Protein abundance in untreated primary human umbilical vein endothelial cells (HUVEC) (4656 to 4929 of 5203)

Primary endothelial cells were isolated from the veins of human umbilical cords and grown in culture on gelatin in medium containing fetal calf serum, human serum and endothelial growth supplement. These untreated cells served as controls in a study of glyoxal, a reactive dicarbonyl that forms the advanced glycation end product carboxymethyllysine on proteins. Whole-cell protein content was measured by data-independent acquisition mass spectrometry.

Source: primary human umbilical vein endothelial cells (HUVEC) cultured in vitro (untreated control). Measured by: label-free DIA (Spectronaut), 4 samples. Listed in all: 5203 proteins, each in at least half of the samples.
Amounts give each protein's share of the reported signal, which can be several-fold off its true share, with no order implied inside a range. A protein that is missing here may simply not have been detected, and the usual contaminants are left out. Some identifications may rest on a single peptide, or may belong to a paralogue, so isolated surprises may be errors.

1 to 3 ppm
- ABAT, 4-aminobutyrate aminotransferase, mitochondrial
- ABHD17B, Alpha/beta hydrolase domain-containing protein 17B
- ACER3, Alkaline ceramidase 3
- ACP5, Tartrate-resistant acid phosphatase type 5
- ALDH1A3, Retinaldehyde dehydrogenase 3
- ALG3, Dol-P-Man:Man(5)GlcNAc(2)-PP-Dol alpha-1,3-mannosyltransferase
- AP5B1, AP-5 complex subunit beta-1
- APTX, Aprataxin
- AQP1, Aquaporin-1
- ARAP1, Arf-GAP with Rho-GAP domain, ANK repeat and PH domain-containing protein 1
- BAG1, BAG family molecular chaperone regulator 1
- BCKDHB, 2-oxoisovalerate dehydrogenase subunit beta, mitochondrial
- BECN1, Beclin-1
- BIN3, Bridging integrator 3
- BLOC1S3, Biogenesis of lysosome-related organelles complex 1 subunit 3
- BLOC1S4, Biogenesis of lysosome-related organelles complex 1 subunit 4
- BRI3BP, BRI3-binding protein
- BTN2A1, Butyrophilin subfamily 2 member A1
- CALHM5, Calcium homeostasis modulator protein 5
- CASTOR2, Cytosolic arginine sensor for mTORC1 subunit 2
- CCDC134, Coiled-coil domain-containing protein 134
- CCM2, Cerebral cavernous malformations 2 protein
- CCN1, CCN family member 1
- CCNYL1, Cyclin-Y-like protein 1
- CD320, CD320 antigen
- CD58, Lymphocyte function-associated antigen 3
- CD68, Macrosialin
- CFAP298, Cilia- and flagella-associated protein 298
- CHAC2, Glutathione-specific gamma-glutamylcyclotransferase 2
- CHAF1B, Chromatin assembly factor 1 subunit B
- CHCHD4, Mitochondrial intermembrane space import and assembly protein 40
- CHD1, Chromodomain-helicase-DNA-binding protein 1
- CIAO2A, Cytosolic iron-sulfur assembly component 2A
- CIBAR2, CBY1-interacting BAR domain-containing protein 2
- CMC2, COX assembly mitochondrial protein 2 homolog
- COA7, Cytochrome c oxidase assembly factor 7
- COMMD5, COMM domain-containing protein 5
- COPRS, Coordinator of PRMT5 and differentiation stimulator
- COQ7, NADPH-dependent 3-demethoxyubiquinone 3-hydroxylase, mitochondrial
- COX7A2L, Cytochrome c oxidase subunit 7A2-like, mitochondrial
- CSNK1G1, Casein kinase I isoform gamma-1
- CTDSPL2, CTD small phosphatase-like protein 2
- CXorf38, Uncharacterized protein CXorf38
- CYTH3/CYTH1/CYTH2, Cytohesin-3
- DAGLB, Diacylglycerol lipase-beta
- DDHD2, Triacylglycerol hydrolase DDHD2
- DDX51, ATP-dependent RNA helicase DDX51
- DGUOK, Deoxyguanosine kinase, mitochondrial
- DHRSX, Polyprenol dehydrogenase
- DIS3L2, DIS3-like exonuclease 2
- DNAAF10, Dynein axonemal assembly factor 10
- DNAJB14, DnaJ homolog subfamily B member 14
- DOCK7, Dedicator of cytokinesis protein 7
- DOLK, Dolichol kinase
- EBAG9, Receptor-binding cancer antigen expressed on SiSo cells
- EEF2K, Eukaryotic elongation factor 2 kinase
- EGLN1, Egl nine homolog 1
- EIF4EBP2, Eukaryotic translation initiation factor 4E-binding protein 2
- FAM234A, Protein FAM234A
- FBXO30, F-box only protein 30
- FDFT1, Squalene synthase
- FGD4, FYVE, RhoGEF and PH domain-containing protein 4
- FGF2, Fibroblast growth factor 2
- FHIP2B, FHF complex subunit HOOK-interacting protein 2B
- FLT4, Vascular endothelial growth factor receptor 3
- FOSL2, Fos-related antigen 2
- FRMD4A, FERM domain-containing protein 4A
- FRMD6, FERM domain-containing protein 6
- GABPB1, GA-binding protein subunit beta-1
- GDF5, Growth/differentiation factor 5
- GEMIN6, Gem-associated protein 6
- GINS4, DNA replication complex GINS protein SLD5
- GOLM2, Protein GOLM2
- GPHN, Gephyrin
- GPSM1, G-protein-signaling modulator 1
- GPX7, Glutathione peroxidase 7
- GTF2H3, General transcription factor IIH subunit 3
- GUF1, Translation factor GUF1, mitochondrial
- GXYLT1, Glucoside xylosyltransferase 1
- HAUS3, HAUS augmin-like complex subunit 3
- HAUS8, HAUS augmin-like complex subunit 8
- HDHD2, Haloacid dehalogenase-like hydrolase domain-containing protein 2
- HEATR6, HEAT repeat-containing protein 6
- HLA-E, HLA class I histocompatibility antigen, alpha chain E
- HMG20A, High mobility group protein 20A
- HMGN5, High mobility group nucleosome-binding domain-containing protein 5
- HS2ST1, Heparan sulfate 2-O-sulfotransferase 1
- HTATIP2, Protein HTATIP2
- IFIT1, Antiviral innate immune response effector IFIT1
- IFIT3, Interferon-induced protein with tetratricopeptide repeats 3
- INTS15, Integrator complex subunit 15
- IREB2, Iron-responsive element-binding protein 2
- KIF15, Kinesin-like protein KIF15
- KIF2C, Kinesin-like protein KIF2C
- KIF3A, Kinesin-like protein KIF3A
- KIFC1, Kinesin-like protein KIFC1
- LDLRAP1, Low density lipoprotein receptor adapter protein 1
- LLGL1, Lethal(2) giant larvae protein homolog 1
- LMCD1, LIM and cysteine-rich domains protein 1
- LPXN, Leupaxin
- LRCH3, DISP complex protein LRCH3
- LRIG1, Leucine-rich repeats and immunoglobulin-like domains protein 1
- LSM14B, Protein LSM14 homolog B
- LYRM2, LYR motif-containing protein 2
- MACROD1, ADP-ribose glycohydrolase MACROD1
- MAEA, E3 ubiquitin-protein transferase MAEA
- MALSU1, Mitochondrial assembly of ribosomal large subunit protein 1
- MAPK8, Mitogen-activated protein kinase 8
- MARK2, Serine/threonine-protein kinase MARK2
- MB21D2, Nucleotidyltransferase MB21D2
- MBNL2, Muscleblind-like protein 2
- MDP1, Magnesium-dependent phosphatase 1
- MED17, Mediator of RNA polymerase II transcription subunit 17
- MED8, Mediator of RNA polymerase II transcription subunit 8
- MEF2A/MEF2C/MEF2D, Myocyte-specific enhancer factor 2A
- METTL15, 12S rRNA N(4)-cytidine methyltransferase METTL15
- MFSD1, Lysosomal dipeptide transporter MFSD1
- MGAT4B, Alpha-1,3-mannosyl-glycoprotein 4-beta-N-acetylglucosaminyltransferase B
- MGMT, Methylated-DNA--protein-cysteine methyltransferase
- MIF4GD, MIF4G domain-containing protein
- MIS12, Protein MIS12 homolog
- MLLT1, Protein ENL
- MMAB, Corrinoid adenosyltransferase MMAB
- MOSPD2, Motile sperm domain-containing protein 2
- MPHOSPH6, M-phase phosphoprotein 6
- MRC2, C-type mannose receptor 2
- MRPL42, Large ribosomal subunit protein mL42
- MSMO1, Methylsterol monooxygenase 1
- MT-ND2, NADH-ubiquinone oxidoreductase chain 2
- MTERF4, Transcription termination factor 4, mitochondrial
- MYL6B, Myosin light chain 6B
- NADK2, NAD kinase 2, mitochondrial
- NAT14, Probable N-acetyltransferase 14
- NCAPD3, Condensin-2 complex subunit D3
- NCS1, Neuronal calcium sensor 1
- NFYB, Nuclear transcription factor Y subunit beta
- NINJ1, Ninjurin-1
- NKAP, NF-kappa-B-activating protein
- NMI, N-myc-interactor
- NOMO3/NOMO2, BOS complex subunit NOMO3
- NPR3, Atrial natriuretic peptide receptor 3
- NUDT16L1, Tudor-interacting repair regulator protein
- NXT1, NTF2-related export protein 1
- ORMDL3, ORM1-like protein 3
- OTUD4, OTU domain-containing protein 4
- PC, Pyruvate carboxylase, mitochondrial
- PCBD2, Pterin-4-alpha-carbinolamine dehydratase 2
- PCIF1, mRNA (2'-O-methyladenosine-N(6)-)-methyltransferase
- PCYT2, Ethanolamine-phosphate cytidylyltransferase
- PDCD2L, Programmed cell death protein 2-like
- PFN3, Profilin-3
- PGGT1B, Geranylgeranyl transferase type-1 subunit beta
- PHC2, Polyhomeotic-like protein 2
- PHOX2B, Paired mesoderm homeobox protein 2B
- PIEZO1, Piezo-type mechanosensitive ion channel component 1
- PIGG, GPI ethanolamine phosphate transferase 2, catalytic subunit
- PIWIL2, Piwi-like protein 2
- PODXL2, Podocalyxin-like protein 2
- POLA2, DNA polymerase alpha subunit B
- POLR1E, DNA-directed RNA polymerase I subunit RPA49
- POLR3C, DNA-directed RNA polymerase III subunit RPC3
- POLR3F, DNA-directed RNA polymerase III subunit RPC6
- POP4, Ribonuclease P protein subunit p29
- PPIP5K2, Inositol hexakisphosphate and diphosphoinositol-pentakisphosphate kinase 2
- PPM1B, Protein phosphatase 1B
- PPP6R2, Serine/threonine-protein phosphatase 6 regulatory subunit 2
- PPT2, Lysosomal thioesterase PPT2
- PREX2, Phosphatidylinositol 3,4,5-trisphosphate-dependent Rac exchanger 2 protein
- PRKAB2, 5'-AMP-activated protein kinase subunit beta-2
- PSMA8, Proteasome subunit alpha-type 8
- PTPN9, Tyrosine-protein phosphatase non-receptor type 9
- PUM2, Pumilio homolog 2
- PYROXD1, Pyridine nucleotide-disulfide oxidoreductase domain-containing protein 1
- RAP2A, Ras-related protein Rap-2a
- RBBP6, E3 ubiquitin-protein ligase RBBP6
- RBM15B, Putative RNA-binding protein 15B
- RBM6, RNA-binding protein 6
- RBMXL1, RNA binding motif protein, X-linked-like-1
- RERE, Arginine-glutamic acid dipeptide repeats protein
- RETREG2, Reticulophagy regulator 2
- RFLNA, Refilin-A
- RIOK3, Serine/threonine-protein kinase RIO3
- RIPK2, Receptor-interacting serine/threonine-protein kinase 2
- RMC1, Regulator of MON1-CCZ1 complex
- RMND1, Required for meiotic nuclear division protein 1 homolog
- RMND5A, E3 ubiquitin-protein transferase RMND5A
- RND3, Rho-related GTP-binding protein RhoE
- RNF126, E3 ubiquitin-protein ligase RNF126
- RNF181, E3 ubiquitin-protein ligase RNF181
- RNF2, E3 ubiquitin-protein ligase RING2
- ROMO1, Reactive oxygen species modulator 1
- RPP25, Ribonuclease P protein subunit p25
- RPUSD2, Pseudouridylate synthase RPUSD2
- RTL8C, Retrotransposon Gag-like protein 8C
- RUSF1, RUS family member 1
- SBF1, Myotubularin-related protein 5
- SCARB1, Scavenger receptor class B member 1
- SDHAF2, Succinate dehydrogenase assembly factor 2, mitochondrial
- SEC22A, Vesicle-trafficking protein SEC22a
- SELENOI, Ethanolaminephosphotransferase 1
- SELENOK, Selenoprotein K
- SELENOS, Selenoprotein S
- SEPTIN5, Septin-5
- SERPINB7, Serpin B7
- SFSWAP, Splicing factor, suppressor of white-apricot homolog
- SHROOM4, Protein Shroom4
- SIRPA/SIRPB1, Tyrosine-protein phosphatase non-receptor type substrate 1
- SLC11A2, Natural resistance-associated macrophage protein 2
- SLC25A40, Mitochondrial glutathione transporter SLC25A40
- SLC30A9, Proton-coupled zinc antiporter SLC30A9, mitochondrial
- SLC37A4, Glucose-6-phosphate exchanger SLC37A4
- SLC39A1, Zinc transporter ZIP1
- SLC41A3, Solute carrier family 41 member 3
- SMAP2, Stromal membrane-associated protein 2
- SMYD3, Histone-lysine N-methyltransferase SMYD3
- SMYD5, Protein-lysine N-trimethyltransferase SMYD5
- SNUPN, Snurportin-1
- SPAM1, Hyaluronidase PH-20
- SPIN1, Spindlin-1
- SPPL2A, Signal peptide peptidase-like 2A
- SPPL2B, Signal peptide peptidase-like 2B
- SSBP2/SSBP3, Single-stranded DNA-binding protein 2
- SYT11, Synaptotagmin-11
- TAF6, Transcription initiation factor TFIID subunit 6
- TBP, TATA-box-binding protein
- TCP11L1, T-complex protein 11-like protein 1
- TEFM, Transcription elongation factor, mitochondrial
- TEX264, Testis-expressed protein 264
- TGFB1I1, Transforming growth factor beta-1-induced transcript 1 protein
- TINAGL1, Tubulointerstitial nephritis antigen-like
- TJAP1, Tight junction-associated protein 1
- TLE5, TLE family member 5
- TMBIM1, Protein lifeguard 3
- TMEM160, Transmembrane protein 160
- TMEM161A, Transmembrane protein 161A
- TMEM184C, Transmembrane protein 184C
- TMEM230, Transmembrane protein 230
- TNRC6C, Trinucleotide repeat-containing gene 6C protein
- TPST2, Protein-tyrosine sulfotransferase 2
- TRIM44, Tripartite motif-containing protein 44
- TRIM59, Tripartite motif-containing protein 59
- TRRAP, Transformation/transcription domain-associated protein
- TSPAN4, Tetraspanin-4
- TSPAN6, Tetraspanin-6
- TTC17, Tetratricopeptide repeat protein 17
- TUSC3, Dolichyl-diphosphooligosaccharide--protein glycosyltransferase subunit TUSC3
- TUT1, Speckle targeted PIP5K1A-regulated poly(A) polymerase
- TXNDC15, Thioredoxin domain-containing protein 15
- UBAP1, Ubiquitin-associated protein 1
- UCKL1, Uridine-cytidine kinase-like 1
- UHRF1, E3 ubiquitin-protein ligase UHRF1
- URI1, Unconventional prefoldin RPB5 interactor 1
- USP13, Ubiquitin carboxyl-terminal hydrolase 13
- USP19, Ubiquitin carboxyl-terminal hydrolase 19
- USP25, Ubiquitin carboxyl-terminal hydrolase 25
- USP9Y, Ubiquitin carboxyl-terminal hydrolase 9Y
- UXS1, UDP-glucuronic acid decarboxylase 1
- VANGL1, Vang-like protein 1
- VLDLR, Very low-density lipoprotein receptor
- WAPL, Wings apart-like protein homolog
- WDR4, tRNA (guanine-N(7)-)-methyltransferase non-catalytic subunit WDR4
- WDR46, WD repeat-containing protein 46
- WDR55, WD repeat-containing protein 55
- WRN, Bifunctional 3'-5' exonuclease/ATP-dependent helicase WRN
- YIPF2, Protein YIPF2
- YJU2, Splicing factor YJU2
- ZBTB2, Zinc finger and BTB domain-containing protein 2
- ZCCHC3, Zinc finger CCHC domain-containing protein 3
- ZDHHC21, Palmitoyltransferase ZDHHC21
- ZEB1, Zinc finger E-box-binding homeobox 1
- ZFYVE21, Zinc finger FYVE domain-containing protein 21
- ZMAT2, Zinc finger matrin-type protein 2
- ZNF512, Zinc finger protein 512
- ZNF830, Zinc finger protein 830